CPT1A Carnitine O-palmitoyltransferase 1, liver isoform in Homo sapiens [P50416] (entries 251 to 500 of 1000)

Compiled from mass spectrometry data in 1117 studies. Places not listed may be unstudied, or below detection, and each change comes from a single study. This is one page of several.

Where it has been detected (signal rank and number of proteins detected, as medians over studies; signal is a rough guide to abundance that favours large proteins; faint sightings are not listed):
duodenum: #600 of 1300 (2 studies, 350 to 850)
Hep3B2.1-7 cells: #1300 of 6600 (1 study)
perirhinal cortex: #1200 of 4900 (1 study)
MCF10A cells: #1300 of 6000 (8 studies, middle half 980 to 1500)
LPS141 cells: #1300 of 6600 (1 study)
mesenchymal stem cells: #1100 of 4800 (4 studies, 830 to 4200)
CHLA-266 cells: #870 of 2700 (1 study)
ovarian carcinoma: #1100 of 4400 (1 study)
monocyte-derived macrophages: #1000 of 3900 (10 studies, middle half 820 to 1200)
U1 cells (Homo sapiens with Human immunodeficiency virus 1): #1300 of 6400 (1 study)
Calu-3 cells (Homo sapiens with Severe acute respiratory syndrome coronavirus 2): #1400 of 7400 (4 studies, 1200 to 2100)
EBC-1 cells: #1400 of 7100 (1 study)
U-87 MG cells: #1200 of 5200 (4 studies, 750 to 1400)
CCRF-CEM cells: #1000 of 3600 (1 study)
SIG-M5 cells: #1300 of 5800 (1 study)
cancer-associated fibroblasts: #1400 of 6700 (2 studies, 1000 to 1700)
nasal epithelium ALI culture (Homo sapiens with Severe acute respiratory syndrome coronavirus 2): #1100 of 4300 (1 study)
KM12SM cells: #1400 of 6700 (1 study)
distal colon: #670 of 1600 (1 study)
nasal epithelium ALI culture: #1100 of 4300 (1 study)
exocrine pancreas: #1300 of 5800 (2 studies, 1100 to 1500)
hematopoietic stem cells: #1000 of 3500 (1 study)
brainstem: #1100 of 4000 (1 study)
pancreatic islets: #1300 of 5800 (2 studies, 910 to 1700)
THP-1 cells: #1200 of 4400 (19 studies, middle half 960 to 1600)
monocyte-derived dendritic cells: #800 of 2100 (1 study)
A549 cells (Homo sapiens with Influenza A virus): #1500 of 7100 (4 studies, 900 to 1600)
umbilical vein endothelial cells: #1300 of 5600 (4 studies, 520 to 1400)
CA1 region of hippocampus: #1300 of 5300 (1 study)
glioma stem cells: #1500 of 7000 (3 studies, 940 to 3100)
skeletal muscle myotubes: #1000 of 3400 (2 studies, 800 to 1300)
dermal microvascular endothelial cells: #1400 of 6700 (2 studies, 810 to 2100)
PC-3 and PC-3M cells: #900 of 2600 (1 study)
T-REx-293 cells: #1700 of 8900 (1 study)
placenta barrier model: #1500 of 7000 (1 study)
prefrontal cortex: #1600 of 8500 (1 study)
bone marrow-derived mesenchymal stromal cells: #450 of 650 (1 study)
pericytes (Homo sapiens with Human immunodeficiency virus 1 with Severe acute respiratory syndrome coronavirus 2): #1400 of 6500 (1 study)
iPSC-derived microglia: #1400 of 6500 (1 study)
iPSC-derived astrocytes: #1500 of 6800 (4 studies, 940 to 2800)
pancreas: #1200 of 4500 (5 studies, 930 to 1600)
meibomian gland carcinoma cells: #1100 of 3800 (1 study)
hCMEC/D3 cells: #1300 of 5500 (2 studies, 970 to 1700)
HAP1 cells: #1500 of 7100 (10 studies, middle half 1300 to 1900)
entorhinal cortex: #1200 of 4800 (1 study)
BT40 cells: #1200 of 4600 (1 study)
H441 cells: #1600 of 7600 (3 studies, 1200 to 3000)
A549 cells: #1400 of 6300 (27 studies, middle half 1200 to 1700)
HCT116 cells: #1300 of 5400 (32 studies, middle half 1100 to 1600)
esophagus: #1200 of 4600 (4 studies, 700 to 1500)
brain: #1300 of 5100 (3 studies, 930 to 1400)
honeycomb cyst airway: #1100 of 3500 (1 study)
SH-SY5Y cells: #1500 of 7100 (15 studies, middle half 1100 to 2100)
pelvis: #1300 of 5400 (1 study)
olfactory bulb: #1100 of 3300 (1 study)
dermal lymphatic endothelial cells: #1200 of 4600 (1 study)
white matter: #1300 of 5200 (2 studies, 1200 to 1400)
SeAx cells: #1100 of 3500 (1 study)
occipital artery: #1200 of 4200 (1 study)
CHP-212 cells: #810 of 1900 (1 study)
SK-OV-3 cells: #1300 of 4800 (3 studies, 900 to 1300)
H1299 cells: #1600 of 7300 (3 studies, 540 to 1800)
aortic endothelial cells: #1500 of 6100 (2 studies, 1200 to 1700)
HaCaT cells: #1200 of 3900 (7 studies, 870 to 1600)
HaCaT cells (Homo sapiens with Human alphaherpesvirus 1): #1400 of 5800 (1 study)
pericytes (Homo sapiens with Severe acute respiratory syndrome coronavirus 2): #1500 of 6500 (1 study)
ovarian tumor: #1600 of 7300 (3 studies, 1100 to 1700)
NB4 cells: #1300 of 4900 (2 studies, 740 to 1900)
EA.hy926 cells: #1700 of 7900 (2 studies, 860 to 2500)
naive pluripotent stem cells: #1200 of 4300 (1 study)
PL-21 cells: #1400 of 5700 (1 study)
Hs 766T cells: #980 of 2700 (1 study)
A549 cells (Homo sapiens with Severe acute respiratory syndrome coronavirus 2): #1200 of 4100 (4 studies, 100 to 1800)
trophectoderm-like cells: #1800 of 8600 (1 study)
colorectal tumor: #1200 of 4000 (5 studies, 870 to 1400)
heart: #1200 of 4200 (3 studies, 1200 to 2200)
Ewing sarcoma cells: #1600 of 7300 (1 study)
HMy2.C1R cells: #1700 of 7700 (1 study)
NCI-H1975 cells: #1400 of 5500 (2 studies, 1300 to 1600)
HT-29 cells: #1700 of 7500 (5 studies, 660 to 2500)
RMG-1 cells: #970 of 2500 (1 study)
cardiac fibroblasts: #1100 of 3200 (2 studies, 840 to 1300)
P12-ICHIKAWA cells: #1100 of 3300 (1 study)
Huh7 cells (Homo sapiens with MERS coronavirus): #1600 of 6900 (1 study)
EOL-1 cells: #1500 of 5900 (1 study)
CD8+ T cells: #890 of 2100 (1 study)
meninges: #1000 of 2800 (2 studies, 740 to 1300)
diffuse intrinsic pontine glioma cells: #680 of 1200 (1 study)
SW480 and SW620 cells: #1200 of 3700 (1 study)
SUIT-2 cells: #930 of 2300 (2 studies, 730 to 1100)
epithelium overlying fibroblastic foci: #980 of 2500 (1 study)
HepaRG cells: #920 of 2200 (3 studies, 700 to 1000)
myotubes: #1400 of 4800 (1 study)
substantia nigra: #1400 of 5000 (2 studies, 1200 to 1600)
skin fibroblasts: #1300 of 4300 (8 studies, middle half 1100 to 2100)
U937 cells: #1400 of 5400 (6 studies, 890 to 2500)
HFF-1 cells (Homo sapiens with Monkeypox virus): #1100 of 3000 (1 study)
dermal fibroblasts: #1500 of 5300 (10 studies, middle half 1100 to 2000)
rectal cancer: #1300 of 4000 (1 study)
oral squamous cell carcinoma: #1300 of 4600 (1 study)
Merkel cell carcinoma xenograft tumor (Homo sapiens with Mus musculus): #2100 of 11000 (1 study)
HPAF-II cells: #1400 of 4900 (1 study)
pancreatic tumor: #1700 of 7600 (3 studies, 1700 to 3200)
colon submucosa/wall: #1100 of 3000 (1 study)
RERF-LC-KJ cells: #1100 of 3300 (1 study)
SNU-C5 cells (Homo sapiens with Escherichia coli): #1900 of 9100 (1 study)
hTERT RPE-1 cells: #1700 of 7100 (3 studies, 1500 to 1800)
synovial fibroblasts: #1600 of 6000 (1 study)
22Rv1 cells: #1500 of 5100 (8 studies, middle half 510 to 2000)
143B cells: #1400 of 4500 (1 study)
SD-1 cells: #1500 of 5700 (1 study)
skull: #1500 of 5100 (1 study)
THP-1 cells (Homo sapiens with Semliki Forest virus): #1400 of 4900 (1 study)
HCC1937 cells: #1300 of 4100 (1 study)
SCC-25 cells: #1200 of 3300 (1 study)
trophectoderm stem cells: #1100 of 3000 (1 study)
NBL-S cells: #1300 of 3900 (1 study)
pancreatic stroma: #940 of 2000 (1 study)
OCI-Ly1 cells: #1900 of 7900 (1 study)
exocrine pancreas parenchyma: #1000 of 2500 (1 study)
OECM-1 cells: #1700 of 6700 (1 study)
glomerulus: #900 of 1800 (4 studies, 780 to 1700)
olfactory neuroepithelial cells: #1100 of 2900 (1 study)
tumor: #1700 of 6200 (1 study)
bone marrow mesenchymal stromal cells: #1500 of 4800 (2 studies, 1100 to 1800)
1BR3-hTERT cells: #1800 of 7400 (1 study)
cultured breast cell line: #1800 of 6900 (1 study)
KARPAS-45 cells: #1200 of 3400 (1 study)
tumor-associated macrophages: #1400 of 4700 (2 studies, 760 to 2100)
CD4+ T cells: #1900 of 7700 (3 studies, 1600 to 2200)
GSC456 glioblastoma stem cells: #1800 of 7000 (1 study)
vertebra: #1600 of 5700 (1 study)
UPMD2 cells: #1200 of 3200 (1 study)
intervertebral disc: #800 of 1400 (1 study)
fibroblasts: #1600 of 5700 (6 studies, 620 to 2800)
kidney tubular epithelial cells: #2100 of 9200 (1 study)
MDA-MB-231 cells: #1500 of 4600 (32 studies, middle half 1100 to 2100)
iPSC-derived astrocytes (Homo sapiens with JC polyomavirus): #1900 of 7600 (1 study)
RS4;11 cells: #1700 of 5800 (1 study)
prostate: #1500 of 4700 (2 studies, 1200 to 1700)
SNU-C5 cells: #1900 of 8000 (1 study)
CD8+ T cell clones: #1200 of 2800 (1 study)
OE33 cells: #1500 of 4600 (2 studies, 870 to 2100)
HPAC cells: #1700 of 6100 (1 study)
pancreatic tumor epithelium: #1200 of 3200 (1 study)
fibroblasts (Homo sapiens with Murine respirovirus): #1900 of 7300 (1 study)
glomeruli: #950 of 1900 (3 studies, 270 to 1400)
blood neutrophils: #1400 of 3800 (7 studies, 930 to 2000)
B-ALL cells: #950 of 1800 (1 study)
LP-1 cells: #2000 of 8100 (1 study)
ReN-derived astrocytes: #1100 of 2300 (1 study)
fibroblasts (Homo sapiens with human cytomegalovirus): #1800 of 6600 (1 study)
KMS-34 cells: #1500 of 4700 (1 study)
NCI-H1650 cells: #1300 of 3300 (1 study)
GAMG cells: #1900 of 7000 (2 studies, 1700 to 2000)
bone marrow mesenchymal stem cells: #1700 of 5500 (2 studies, 720 to 2600)
MCF7-TR cells: #810 of 1300 (1 study)
H4 cells: #1600 of 5100 (1 study)
Caco-2 cells (Homo sapiens with Severe acute respiratory syndrome coronavirus 2): #1800 of 6300 (2 studies, 1300 to 2300)
OV231 cells: #1900 of 7200 (1 study)
HFF-1 cells: #1600 of 4700 (4 studies, 970 to 2700)
T-ALL cells: #1600 of 4800 (2 studies, 1100 to 2000)
alveoli: #850 of 1400 (1 study)
T cells: #1400 of 3700 (7 studies, 730 to 2100)
pancreatic ductal adenocarcinoma xenograft (Homo sapiens with Mus musculus): #1200 of 2800 (1 study)
epithelial cells: #1200 of 2900 (1 study)
HFFF2 cells (Homo sapiens with Human betaherpesvirus 5): #1900 of 6800 (1 study)
olfactory mucosa: #1300 of 3300 (1 study)
Burkitt lymphoma tumor: #1600 of 4900 (1 study)
memory T cells: #1700 of 5500 (1 study)
sperm: #1900 of 6800 (2 studies)
testis: #1700 of 5700 (1 study)
DKFZ-BT40 cells: #1700 of 5600 (1 study)
iPSC-derived cardiomyocytes: #1800 of 6300 (4 studies, 1400 to 3300)
Tig120 fibroblasts: #1400 of 3500 (1 study)
C3A cells: #1400 of 3400 (1 study)
CFPAC-1 cells: #1100 of 2200 (2 studies, 970 to 1200)
iris: #1200 of 2800 (1 study)
pancreatic β-like cell spheroids: #1100 of 2400 (1 study)
MIA PaCa-2 cells: #1900 of 6400 (6 studies, 1300 to 2500)
breast: #1800 of 5900 (3 studies, 1800 to 3000)
SKOV3-IP1 cells: #1900 of 6300 (1 study)
SK-N-SH cells (Homo sapiens with Japanese encephalitis virus): #1400 of 3200 (1 study)
left ventricle: #1700 of 5000 (5 studies, 1200 to 2500)
JSQ-3 cells: #1400 of 3300 (1 study)
A549-ACE2 cells (Homo sapiens with Severe acute respiratory syndrome-related coronavirus): #1800 of 5700 (1 study)
sonicate fluid: #1300 of 2700 (1 study)
KCNR cells: #2300 of 8700 (1 study)
BJ fibroblasts: #1200 of 2500 (1 study)
A-498 cells: #2100 of 7400 (1 study)
temporal cortex: #1700 of 4800 (2 studies, 1600 to 1800)
cardiac microtissue: #1400 of 3300 (1 study)
ALL-SIL cells: #1400 of 3300 (1 study)
embryonic stem cells: #2100 of 7200 (3 studies, 1800 to 4400)
KURAMOCHI cells: #1800 of 5100 (1 study)
BE(2)-C cells: #2100 of 7400 (1 study)
IMR-90 cells: #2100 of 7500 (1 study)
SK-N-SH cells (Homo sapiens with West Nile virus): #1400 of 3200 (1 study)
A549 cells (Homo sapiens with Influenza B virus): #1800 of 5300 (1 study)
H1944 cells: #1300 of 2700 (1 study)
osteosarcoma cells: #2100 of 7100 (1 study)
CuFi-5 cells: #1500 of 3700 (1 study)
Patu-T cells: #1300 of 2800 (1 study)
OCI-AML3 cells: #2000 of 6000 (1 study)
lung airway cells: #970 of 1500 (1 study)
DKFZ-BT66 cells: #1900 of 5700 (1 study)
PNT1A cells: #1800 of 5300 (1 study)
intervertebral disc (Homo sapiens with Mycobacterium tuberculosis): #940 of 1400 (1 study)
myocardium: #1400 of 2800 (1 study)
1321N1 cells: #2600 of 11000 (1 study)
cerebral cortex: #1900 of 5500 (4 studies, 1400 to 2600)
SK-N-SH cells: #1500 of 3300 (1 study)
aortic smooth muscle cells: #1900 of 5300 (1 study)
cytotrophoblast progenitor cells: #1400 of 2900 (1 study)
neuroblastoma cells: #1300 of 2700 (2 studies, 990 to 1700)
amniotic fluid cells: #1300 of 2700 (1 study)
HFFF-TERT fibroblasts (Homo sapiens with Vaccinia virus): #2200 of 6900 (2 studies, 1100 to 3200)
chronic lymphocytic leukemia cells: #1600 of 3800 (3 studies, 1200 to 2100)
HFFF-TERT fibroblasts (Homo sapiens with Human betaherpesvirus 5): #2200 of 7000 (2 studies, 2100 to 2300)
pancreatic neuroendocrine neoplasm: #2200 of 7000 (1 study)
high-grade glioma: #1800 of 4600 (1 study)
HFFF-TERT fibroblasts: #2200 of 6900 (2 studies, 1300 to 3100)
activated CD4+ T cells: #1500 of 3400 (1 study)
imBMEP-A cells: #1600 of 3500 (1 study)
OPM-2 cells: #2400 of 8100 (1 study)
colon cancer cells: #2100 of 6100 (1 study)
DLD-1 cells: #1800 of 4600 (7 studies, 1000 to 4400)
appendix: #1200 of 2000 (1 study)
bronchial epithelial cells: #1800 of 4600 (2 studies, 900 to 2700)
adrenal medulla: #1300 of 2400 (1 study)
MM.1S cells: #2000 of 5600 (8 studies, middle half 1600 to 2300)
AGS cells: #1900 of 5300 (3 studies, 1600 to 2300)
midbrain organoids: #2100 of 6300 (1 study)
spleen: #1500 of 3200 (1 study)
SK-N-BE(2) cells: #2200 of 6800 (2 studies, 1400 to 3000)
lung: #1700 of 4000 (8 studies, middle half 1300 to 1900)
fibroblasts (Homo sapiens with Human betaherpesvirus 5): #2300 of 6900 (1 study)
placental villi (Homo sapiens with Zika virus): #1600 of 3200 (1 study)
lung tumor: #1900 of 4700 (5 studies, 1400 to 2300)
CD3+ T cells: #1500 of 3100 (1 study)
carotid artery: #1300 of 2200 (1 study)
motor cortex: #1500 of 3000 (1 study)
patient-derived glioblastoma cells: #1800 of 4100 (1 study)
BEAS-2B cells: #2000 of 5100 (2 studies, 1500 to 2500)
renal proximal tubular epithelial cells (Homo sapiens with BK polyomavirus): #2400 of 7500 (1 study)
NCI-H1568 cells: #2400 of 7200 (1 study)
neutrophils: #1600 of 3100 (4 studies, 1200 to 1900)
bone marrow reticulocytes: #1200 of 1700 (1 study)
BJ-5ta cells: #2300 of 6400 (1 study)
RPE1 cells: #1900 of 4600 (3 studies, 950 to 2700)